Gallus gallus FHIT – Bis(5'-adenosyl)-triphosphatase

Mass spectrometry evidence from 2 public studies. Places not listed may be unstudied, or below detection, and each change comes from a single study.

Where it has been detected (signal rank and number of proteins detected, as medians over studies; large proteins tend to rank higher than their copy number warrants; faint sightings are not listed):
- chondrogenic micromass culture; #3900 of 5900 (1 study)

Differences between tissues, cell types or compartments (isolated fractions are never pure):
- Gallus gallus embryo cells; migrasomes (collagen) vs cell body: 1.4-fold lower (n=3)
- Gallus gallus embryo cells; migrasomes (trypsin) vs cell body: 1.4-fold lower (n=2)